## Staphylococcus aureus SAUSA300_0830 DUF1027 domain-containing protein

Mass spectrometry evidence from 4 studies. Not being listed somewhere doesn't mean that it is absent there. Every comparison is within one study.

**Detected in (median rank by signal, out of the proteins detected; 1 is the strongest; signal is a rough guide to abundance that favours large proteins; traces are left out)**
- cultured cells	no. 1100 of 1900 (3 studies, 1000 to 1100)

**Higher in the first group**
- Staphylococcus aureus JE2 (MRSA) cultures grown on agar | growth on bovine serum vs growth on BHI | 2× (n=5)

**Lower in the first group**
- Staphylococcus aureus JE2 (MRSA) cultures grown on agar | growth in milk vs growth on BHI | 3× (n=5)
- Staphylococcus aureus JE2 (MRSA) cultures grown on agar | growth in milk vs growth on bovine serum | 5.6× (n=5)